# Schizosaccharomyces pombe tif51a Eukaryotic translation initiation factor 5A-1 [P56289]

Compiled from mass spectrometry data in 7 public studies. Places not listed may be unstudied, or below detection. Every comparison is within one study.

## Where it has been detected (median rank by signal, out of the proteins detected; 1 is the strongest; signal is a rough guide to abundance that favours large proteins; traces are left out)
- cultured cells: no. 130 of 1800 (4 studies, 93 to 150)

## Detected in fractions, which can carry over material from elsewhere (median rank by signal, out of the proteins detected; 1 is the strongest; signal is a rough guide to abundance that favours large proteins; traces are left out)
- cultured cells, culture medium: no. 69 of 2800 (1 study)

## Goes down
- phosphate-free medium for 8 h vs before starvation — Schizosaccharomyces pombe whole-cell lysates — 1.5×
- phosphate-free medium for 12 h vs before starvation — Schizosaccharomyces pombe whole-cell lysates — 1.6×
- phosphate-free medium for 24 h vs before starvation — Schizosaccharomyces pombe whole-cell lysates — 1.8×
- phosphate starvation for 12 h vs phosphate-replete medium — culture medium of Schizosaccharomyces pombe cells grown in defined synthetic medium for 12 h — 2× (n=3)

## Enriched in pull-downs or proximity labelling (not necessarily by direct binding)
- Hap2-GFP pull-down vs untagged control — anti-GFP pull-downs from fission yeast cells — quantified only in Hap2-GFP bait (n=3)